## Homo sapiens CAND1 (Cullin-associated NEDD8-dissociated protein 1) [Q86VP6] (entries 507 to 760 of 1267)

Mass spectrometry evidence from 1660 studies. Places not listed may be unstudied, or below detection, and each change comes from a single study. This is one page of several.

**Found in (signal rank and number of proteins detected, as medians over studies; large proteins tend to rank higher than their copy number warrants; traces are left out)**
CFPAC-1 cells	no. 320 of 2300 (1 study)
lung microvascular endothelial cells	no. 460 of 4600 (1 study)
prostate cancer organoids	no. 570 of 7100 (1 study)
CD4+ CAR-T cells	no. 490 of 5100 (1 study)
AC16 cells	no. 550 of 6500 (2 studies, 440 to 660)
RPE1 cells	no. 380 of 3000 (5 studies, 110 to 700)
U-87 MG cells	no. 490 of 5200 (4 studies, 240 to 560)
pancreatic tumor stroma	no. 300 of 1900 (1 study)
prostate cancer cells	no. 460 of 4500 (4 studies, 350 to 730)
medial ganglionic eminence	no. 190 of 760 (1 study)
lateral ganglionic eminence	no. 190 of 770 (1 study)
KM12 cells	no. 510 of 5500 (2 studies, 140 to 890)
MIA PaCa-2 cells	no. 500 of 5200 (12 studies, middle half 290 to 710)
HPDE cells	no. 350 of 2500 (1 study)
K562 cells	no. 530 of 5900 (24 studies, middle half 370 to 720)
small airway	no. 360 of 2600 (1 study)
THP-1 macrophages	no. 480 of 4800 (8 studies, middle half 330 to 780)
CD8+ T cell clones	no. 370 of 2800 (1 study)
lymph node perfusate	no. 270 of 1500 (1 study)
MV4-11 cells	no. 560 of 6300 (6 studies, 330 to 740)
brainstem	no. 440 of 4000 (1 study)
aortic endothelial cells	no. 550 of 6100 (2 studies, 320 to 780)
infrarenal aorta	no. 340 of 2300 (1 study)
OPM-2 cells	no. 630 of 8100 (1 study)
HT-1080 cells	no. 500 of 5000 (5 studies, 150 to 810)
SW480 cells	no. 580 of 6700 (8 studies, middle half 320 to 660)
ocular surface	no. 280 of 1600 (1 study)
HFF cells infected with parasites (Toxoplasma gondii with Homo sapiens)	no. 450 of 4000 (1 study)
endothelial colony forming cells	no. 650 of 8300 (1 study)
cholangiocytes	no. 620 of 7500 (1 study)
IMR-32 cells	no. 400 of 3200 (1 study)
spinal cord	no. 210 of 820 (1 study)
MCF10A cells	no. 420 of 3400 (11 studies, middle half 260 to 450)
SiHa cells	no. 270 of 1400 (1 study)
MOLM-13 cells	no. 500 of 4800 (4 studies, 330 to 880)
premotor cortex	no. 440 of 3700 (1 study)
macrophages	no. 440 of 3600 (2 studies, 320 to 560)
Caki-2 cells	no. 220 of 910 (1 study)
thyroid gland	no. 460 of 4000 (3 studies, 180 to 520)
naive B cells	no. 420 of 3300 (2 studies, 270 to 560)
epithelium overlying fibroblastic foci	no. 370 of 2500 (1 study)
T cells	no. 450 of 3700 (7 studies, 28 to 590)
HD-MB03 cells	no. 480 of 4300 (2 studies, 400 to 570)
MD55A3 cells	no. 640 of 7700 (1 study)
iPSC-derived midbrain dopaminergic neurons	no. 600 of 6800 (2 studies, 340 to 870)
umbilical artery	no. 160 of 500 (1 study)
peripheral blood AML blasts	no. 550 of 5500 (1 study)
ileum	no. 440 of 3500 (1 study)
Huh7 xenograft tumor (Homo sapiens with Mus musculus)	no. 490 of 4400 (1 study)
KM12C cells	no. 610 of 6800 (1 study)
SNU-387 cells	no. 590 of 6300 (2 studies, 280 to 900)
CD8+ CAR-T cells	no. 590 of 6400 (1 study)
gingival crevicular fluid (Homo sapiens with microbial community)	no. 370 of 2500 (1 study)
AML blasts	no. 570 of 5800 (2 studies, 440 to 700)
upper respiratory tract swabs (Homo sapiens with Severe acute respiratory syndrome coronavirus 2)	no. 260 of 1200 (1 study)
HMC3 cells	no. 680 of 8100 (2 studies, 160 to 1200)
liver metastasis	no. 640 of 7000 (1 study)
amygdala	no. 320 of 1700 (1 study)
ERα-CALUX cells	no. 520 of 4700 (1 study)
dorsal subventricular zone	no. 210 of 770 (1 study)
H1299 cells	no. 650 of 7300 (3 studies, 490 to 730)
H460 cells	no. 530 of 4800 (2 studies, 400 to 660)
glomerulus	no. 330 of 1800 (5 studies, 88 to 380)
LGG275 astrocytoma cells	no. 560 of 5300 (1 study)
skin tumor	no. 460 of 3500 (2 studies, 330 to 580)
dermal fibroblasts	no. 560 of 5300 (10 studies, middle half 420 to 640)
Capan-2 cells	no. 470 of 3700 (2 studies, 460 to 480)
KURAMOCHI cells	no. 550 of 5100 (1 study)
low-grade serous ovarian carcinoma cell lines	no. 580 of 5500 (1 study)
colon	no. 510 of 4300 (9 studies, middle half 320 to 770)
platelets	no. 440 of 3100 (7 studies, 280 to 570)
diffuse intrinsic pontine glioma cells	no. 400 of 2600 (1 study)
pancreatic stellate cells	no. 410 of 2800 (2 studies, 140 to 680)
IMR-90 cells	no. 680 of 7500 (1 study)
jaw bone	no. 110 of 190 (1 study)
HSMM-C3 cells	no. 500 of 4100 (1 study)
WPMY-1 cells	no. 440 of 3100 (1 study)
blood outgrowth endothelial cells	no. 720 of 8300 (1 study)
uterine fluid	no. 390 of 2400 (1 study)
HepG2 cells	no. 610 of 5800 (21 studies, middle half 380 to 940)
NCI-H1975 cells	no. 590 of 5500 (2 studies, 460 to 720)
testicular peritubular cells	no. 400 of 2600 (2 studies, 350 to 460)
kidney cortex	no. 450 of 3100 (3 studies, 250 to 660)
VM-Cub-1 cells	no. 390 of 2400 (1 study)
SK-MEL-2 cells	no. 660 of 6600 (1 study)
luminal progenitor cells	no. 620 of 5800 (1 study)
SF188 cells	no. 430 of 2800 (1 study)
AC16 cells (Homo sapiens with Severe acute respiratory syndrome coronavirus 2)	no. 540 of 4400 (1 study)
OVCAR-8 cells	no. 630 of 6000 (3 studies, 400 to 670)
iPSC-derived microglia	no. 560 of 4800 (4 studies, 130 to 940)
iPSC-derived midbrain progenitor cells	no. 660 of 6700 (1 study)
exocrine pancreas	no. 620 of 5800 (2 studies, 480 to 760)
U251 cells	no. 600 of 5400 (3 studies, 290 to 620)
KGN cells	no. 520 of 4100 (3 studies, 190 to 700)
liver endothelial cells	no. 750 of 8400 (1 study)
occipital cortex	no. 510 of 3800 (1 study)
JHOC-5 cells	no. 680 of 6900 (2 studies, 680 to 690)
brain endothelial cells	no. 760 of 8500 (1 study)
3D bone model	no. 480 of 3300 (1 study)
endometrial stromal cells	no. 300 of 1300 (1 study)
colon goblet cells	no. 680 of 6800 (1 study)
oral squamous cell carcinoma	no. 560 of 4600 (1 study)
HaCaT cells	no. 400 of 2300 (10 studies, middle half 300 to 610)
SK-MEL-239 cells	no. 570 of 4700 (1 study)
skin organoid epidermis	no. 700 of 7100 (1 study)
monocytes (Homo sapiens with Zika virus)	no. 450 of 2800 (1 study)
HCC1937 cells	no. 530 of 4100 (1 study)
iPSC-derived macrophages	no. 570 of 4500 (4 studies, 370 to 840)
adrenal gland	no. 670 of 6300 (3 studies, 450 to 830)
RCC4 cells	no. 670 of 6300 (1 study)
kidney endothelial cells	no. 780 of 8500 (1 study)
SK-MEL-147 cells	no. 760 of 8000 (1 study)
intervertebral disc	no. 320 of 1400 (1 study)
lung endothelial cells	no. 790 of 8500 (1 study)
HFF-1 cells (Homo sapiens with Monkeypox virus)	no. 470 of 3000 (1 study)
breast cell lines	no. 420 of 2300 (1 study)
induced hepatocytes	no. 660 of 5900 (1 study)
epithelial cells	no. 460 of 2900 (1 study)
A431 cells	no. 670 of 6200 (4 studies, 650 to 760)
cardiac endothelial cells	no. 790 of 8400 (1 study)
KM12SM cells	no. 710 of 6700 (1 study)
carotid atherosclerotic plaque	no. 480 of 3000 (2 studies, 180 to 780)
AML cells	no. 670 of 5800 (4 studies, 280 to 1000)
umbilical vein endothelial cells	no. 560 of 4100 (6 studies, 170 to 720)
urinary bladder	no. 490 of 3100 (2 studies, 330 to 650)
prostate	no. 450 of 2500 (3 studies, 250 to 640)
visceral adipose tissue	no. 420 of 2300 (3 studies, 350 to 710)
OMM2.5 cells	no. 520 of 3400 (1 study)
colon organoids	no. 520 of 3300 (3 studies, 95 to 570)
BEAS-2B cells	no. 640 of 5100 (2 studies, 470 to 810)
dermis	no. 450 of 2500 (2 studies, 330 to 570)
SK-N-BE(2)-C cells	no. 620 of 4700 (1 study)
BLM cells	no. 790 of 7700 (1 study)
patient-derived tumoroids	no. 740 of 6600 (1 study)
tear fluid	no. 470 of 2700 (6 studies, 140 to 1800)
NCI-H2030 cells	no. 680 of 5600 (2 studies, 540 to 820)
NUGC-4 cells	no. 440 of 2300 (1 study)
B cells	no. 490 of 2900 (3 studies, 220 to 1500)
limbal epithelial stem cells	no. 580 of 4100 (1 study)
bone marrow leukemic blasts	no. 430 of 2200 (1 study)
mobilized peripheral blood CD34+ cells	no. 840 of 8300 (1 study)
ES-2 cells	no. 640 of 4800 (1 study)
A431/CCKBR cells	no. 550 of 3500 (1 study)
hepatocytes	no. 550 of 3500 (7 studies, 450 to 1000)
synovial fibroblasts	no. 590 of 4100 (2 studies, 160 to 1000)
ABC-1 cells	no. 530 of 3300 (1 study)
skin-derived mast cells	no. 590 of 4100 (1 study)
transplanted colon organoids	no. 640 of 4700 (1 study)
intervertebral disc (Homo sapiens with Mycobacterium tuberculosis)	no. 350 of 1400 (1 study)
143B cells	no. 630 of 4500 (1 study)
white matter	no. 420 of 2000 (6 studies, 170 to 620)
SK-N-SH cells (Homo sapiens with Severe acute respiratory syndrome coronavirus 2)	no. 640 of 4600 (1 study)
AMO-1 cells	no. 590 of 3900 (2 studies, 470 to 700)
THP-1 cells	no. 630 of 4400 (19 studies, middle half 400 to 700)
brainstem organoids	no. 520 of 3000 (1 study)
Purkinje cells	no. 550 of 3400 (1 study)
liver	no. 640 of 4700 (21 studies, middle half 450 to 760)
proximal tubular epithelial cells	no. 760 of 6400 (1 study)
alveoli	no. 360 of 1400 (1 study)
jejunal enteroids	no. 790 of 6700 (1 study)
uterosacral ligament	no. 280 of 870 (1 study)
bile duct	no. 660 of 4600 (1 study)
SU-DIPGXIII cells	no. 490 of 2600 (1 study)
cardiac fibroblasts	no. 550 of 3200 (2 studies, 390 to 710)
middle temporal gyrus	no. 550 of 3200 (1 study)
mature monocyte-derived dendritic cells (Homo sapiens with human herpesvirus 1)	no. 590 of 3800 (1 study)
VL-17A cells	no. 760 of 6100 (1 study)
HGEK-16 gingival keratinocytes (Homo sapiens with Aggregatibacter actinomycetemcomitans)	no. 560 of 3300 (1 study)
coronary artery endothelial cells	no. 610 of 3900 (4 studies, 280 to 1900)
leukemic stem/progenitor cells	no. 860 of 7800 (1 study)
H1688 cells	no. 450 of 2200 (1 study)
high-grade glioma	no. 580 of 3500 (2 studies, 540 to 620)
tonsil	no. 590 of 3600 (2 studies, 570 to 610)
monocyte-derived mature dendritic cells (Homo sapiens with Human alphaherpesvirus 1)	no. 610 of 3900 (1 study)
hCMEC/D3 cells	no. 730 of 5500 (2 studies, 660 to 800)
keratinocytes	no. 620 of 4000 (5 studies, 180 to 950)
prostate tumor orthograft (Homo sapiens with Mus musculus)	no. 540 of 3000 (1 study)
RPMI-8226 cells	no. 690 of 4900 (3 studies, 460 to 980)
terminal ileum	no. 380 of 1500 (1 study)
sensorimotor cortex	no. 560 of 3200 (1 study)
olfactory mucosa	no. 570 of 3300 (1 study)
451Lu cells	no. 620 of 4000 (1 study)
LPS141 cells	no. 810 of 6600 (1 study)
SupT1 cells	no. 480 of 2300 (1 study)
LP-1 cells	no. 900 of 8100 (1 study)
pheochromocytoma cells	no. 600 of 3600 (1 study)
breast	no. 480 of 2300 (6 studies, 180 to 630)
CD8+ T cells	no. 490 of 2400 (4 studies, 230 to 700)
neutrophils	no. 560 of 3100 (4 studies, 340 to 1200)
Hs 766T cells	no. 520 of 2700 (1 study)
MEG-01 cells	no. 860 of 7300 (2 studies, 710 to 1000)
jejunal mucosa	no. 810 of 6400 (1 study)
RH36 cells	no. 660 of 4300 (1 study)
epidermis	no. 460 of 2100 (4 studies, 360 to 490)
meninges	no. 540 of 2800 (2 studies, 120 to 960)
BT12 cells	no. 500 of 2400 (1 study)
fibroblastic foci	no. 460 of 2000 (2 studies, 370 to 540)
blood neutrophils	no. 610 of 3500 (10 studies, middle half 370 to 850)
SNU-475 cells	no. 330 of 1000 (1 study)
oral squamous cell carcinoma tissue	no. 420 of 1700 (1 study)
BeWo b30 cells	no. 660 of 4000 (1 study)
HGEK-16 gingival keratinocytes (Homo sapiens with Aggregatibacter aphrophilus)	no. 600 of 3300 (1 study)
distal colon	no. 410 of 1600 (1 study)
mature monocyte-derived dendritic cells	no. 640 of 3800 (1 study)
AGS cells	no. 760 of 5300 (3 studies, 470 to 820)
proximal colon	no. 410 of 1600 (1 study)
HK-2 cells	no. 710 of 4600 (2 studies, 370 to 1100)
mature monocyte-derived dendritic cells (Homo sapiens with human herpesvirus 2)	no. 660 of 3800 (1 study)
monocyte-derived mature dendritic cells (Homo sapiens with Human alphaherpesvirus 2)	no. 660 of 3900 (1 study)
chorionic villi	no. 290 of 770 (1 study)
jejunal enterocytes	no. 850 of 6200 (1 study)
ovary	no. 650 of 3600 (2 studies)
MO3.13 cells	no. 450 of 1700 (4 studies, 220 to 560)
esophagus	no. 570 of 2800 (6 studies, 270 to 880)
HEL cells	no. 800 of 5500 (1 study)
cardiac organoids	no. 790 of 5200 (2 studies, 560 to 1000)
THP-1 cells (Homo sapiens with Mycobacterium marinum)	no. 600 of 3100 (1 study)
pancreatic stroma	no. 490 of 2000 (1 study)
mammary gland	no. 340 of 950 (1 study)
RMG-1 cells	no. 560 of 2500 (1 study)
heart left ventricle	no. 820 of 5500 (3 studies, 610 to 1200)
subcutaneous adipose tissue	no. 620 of 3100 (4 studies, 430 to 1200)
leukocytes	no. 330 of 880 (1 study)
monocyte-derived mature dendritic cells	no. 690 of 3900 (1 study)
HCA2 fibroblasts	no. 490 of 2000 (1 study)
blood serum	no. 400 of 1300 (1 study)
PANC-1 and stellate cell co-culture	no. 520 of 2200 (1 study)
SK-HEP-1 cells	no. 680 of 3600 (1 study)
glioblastoma stem cells	no. 610 of 2900 (2 studies, 210 to 1000)
amnion	no. 520 of 2100 (1 study)
stem cell-derived islets	no. 770 of 4700 (1 study)
microglia	no. 960 of 7200 (1 study)
seminal vesicle	no. 480 of 1800 (1 study)
HGEK-16 gingival keratinocytes (Homo sapiens with Aggregatibacter aphrophilus with Aggregatibacter actinomycetemcomitans)	no. 650 of 3300 (1 study)
lung	no. 630 of 3100 (11 studies, middle half 280 to 810)
glomeruli	no. 460 of 1600 (3 studies, 290 to 480)
breast lobules	no. 340 of 900 (1 study)
hematopoietic stem cells	no. 680 of 3500 (1 study)
SUIT-2.028 cells	no. 480 of 1700 (1 study)
ascending colon	no. 550 of 2300 (1 study)
SUIT-2 cells	no. 580 of 2500 (1 study)
imBMEP-A cells	no. 690 of 3500 (1 study)
intrahepatic cholangiocarcinoma cell lines	no. 600 of 2700 (1 study)
HEK293T cells (Homo sapiens with Human immunodeficiency virus 1)	no. 330 of 800 (1 study)
MUTZ-3 cells	no. 750 of 4200 (1 study)
HBLAK cells	no. 570 of 2400 (1 study)
sonicate fluid	no. 510 of 1900 (2 studies, 380 to 640)
myotubes	no. 590 of 2500 (3 studies, 130 to 670)
monocyte-derived dendritic cells	no. 540 of 2100 (1 study)
gastric tumor tissue	no. 450 of 1500 (1 study)
thoracic aorta	no. 970 of 6800 (1 study)
SQ20B cells	no. 670 of 3200 (1 study)
cultured adipocytes	no. 910 of 6000 (1 study)
HGEK-16 gingival keratinocytes	no. 660 of 3100 (1 study)